**Ercc1 DNA excision repair protein ERCC-1 in Mus musculus**

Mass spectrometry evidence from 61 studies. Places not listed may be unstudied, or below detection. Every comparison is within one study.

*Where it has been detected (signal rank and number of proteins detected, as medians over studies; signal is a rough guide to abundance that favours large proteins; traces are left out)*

* IMG microglial cells	no. 2700 of 8100 (1 study)
* glomerulus	no. 2600 of 6300 (1 study)
* round spermatids	no. 3000 of 6100 (2 studies, 2900 to 3100)
* marginal zone B cells	no. 2800 of 4900 (1 study)
* splenic marginal zone B cells	no. 2800 of 4900 (1 study)
* ovary	no. 3300 of 5900 (1 study)
* immortalized bone marrow-derived macrophages	no. 3000 of 4900 (1 study)
* embryonic stem cells	no. 3800 of 7200 (7 studies, 2900 to 4900)
* mast cells	no. 3800 of 6600 (1 study)
* CD4+ T cells	no. 3800 of 6600 (6 studies, 3300 to 4800)
* hippocampus	no. 4400 of 7800 (2 studies, 4000 to 4900)
* microglia	no. 4200 of 7000 (5 studies, 2700 to 4700)
* B16-F10 cells	no. 4300 of 7400 (1 study)
* B cells	no. 4300 of 7000 (2 studies, 4100 to 4400)
* spinal cord macrophages	no. 4700 of 8400 (1 study)
* CD8+ T cells	no. 4400 of 7100 (4 studies, 3000 to 4900)
* embryonic fibroblasts	no. 4900 of 8800 (3 studies, 2800 to 6000)
* spinal cord stem cell cultures	no. 4600 of 7700 (1 study)
* peritoneal macrophages	no. 4400 of 6800 (1 study)
* blood progenitor cells	no. 4900 of 8300 (1 study)
* cytotoxic T cells	no. 4400 of 6600 (1 study)
* brain	no. 5000 of 8300 (2 studies, 4300 to 5700)
* lymph node T cells	no. 4600 of 7000 (1 study)
* lung	no. 4500 of 6600 (1 study)
* bone marrow-derived macrophages	no. 4700 of 7100 (2 studies, 4200 to 5300)
* glomeruli	no. 5600 of 9700 (1 study)
* primary neurons	no. 5500 of 9200 (1 study)
* T cells	no. 5000 of 7400 (1 study)
* somites	no. 5100 of 7500 (1 study)
* striatum	no. 5600 of 8800 (1 study)
* retina	no. 5300 of 7700 (1 study)
* BV-2 cells	no. 5500 of 8100 (1 study)
* liver	no. 7000 of 11000 (1 study)

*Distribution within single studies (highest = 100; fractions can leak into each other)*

* microglia 100, BV-2 cells 10, cultured microglia 5

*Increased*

* 2i + LIF medium vs serum + LIF medium [46C mouse embryonic stem cells]: 1.8× (n=2)
* Lsd1 knockout vs wild type [mouse CCE embryonic stem cells]: 1.3× (n=4)
* IL-4 vs untreated [cultured primary mouse mast cells]: 3.8× (n=4)
* IgE and IL-4 vs untreated [cultured primary mouse mast cells]: 6× (n=4)
* IL-4 and IL-33 vs untreated [cultured primary mouse mast cells]: 1.6× (n=4)
* cerulein-induced acute pancreatitis vs sham [pancreas of mice]: 1.5× (n=6)
* early pachytene vs zygotene spermatocytes [sorted male germ cells from mouse testis]: 1.7× (n=3)

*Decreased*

* Myc knockout vs control [splenic follicular B cells from mice, sorted and activated in culture with anti-IgM and IL-4 for 24 h]: 3.6× (n=3)
* anti-CD40 + IL-4 (40 h) vs naive [B cells purified from lymph nodes of adult C57BL/6 mice]: 1.6× (n=3)
* anti-IgM (40 h) vs naive [B cells purified from lymph nodes of adult C57BL/6 mice]: 1.6× (n=3)
* anti-IgM + IL-4 (40 h) vs naive [B cells purified from lymph nodes of adult C57BL/6 mice]: 1.8× (n=3)
* 4 weeks vs 1 week of age [brain of C57BL/6J mice]: 1.7× (n=9)
* NMDA-induced chemical LTD vs untreated [primary cortical neurons cultured from E16.5 C57BL/6 mouse embryos]: 1.3× (n=4)
* CYLD-deficient vs wild-type, day 3 of reprogramming [mouse embryonic fibroblasts and early iPSC colonies during reprogramming with Yamanaka factors]: 1.5× (n=3)
* wild-type LSD1 rescue vs Lsd1 knockout [mouse CCE embryonic stem cells]: 1.3× (n=4)
* 24 h 2D culture of primary hepatocytes vs whole liver [primary hepatocytes isolated from liver of adult male C57BL/6NTac mice and 2D-cultured vs liver of adult male C57BL/6NTac mice]: quantified only in Liver (n=8)
* cold (5 °C) vs thermoneutral (30 °C), 3 weeks [subcutaneous white adipose tissue of male C57BL/6J mice]: 1.6× (n=5)

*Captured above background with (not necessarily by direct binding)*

* anti-MYT1L pull-down vs IgG control, in wild-type mice [immunoprecipitates from brain hemispheres of newborn (P0) mice]: quantified only in WT MYT1L IP (n=3)
* anti-MYT1L pull-down vs IgG control, in heterozygous Myt1l mutant mice [immunoprecipitates from brain hemispheres of newborn (P0) mice]: quantified only in HET MYT1L IP (n=3)